Title: Otulinl Inactive ubiquitin thioesterase OTULINL, Rattus norvegicus

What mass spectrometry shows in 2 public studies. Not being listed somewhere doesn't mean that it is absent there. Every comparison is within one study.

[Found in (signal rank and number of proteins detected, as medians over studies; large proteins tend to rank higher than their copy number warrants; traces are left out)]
NR8383 cells | #2900 of 6000 (1 study)

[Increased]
NHE6 knockout vs wild type — hippocampus of young (1.5-month-old) male rats — 1.5-fold (n=7)
NHE6 knockout vs wild type — hippocampus of 8.5-month-old male rats — 1.6-fold (n=7)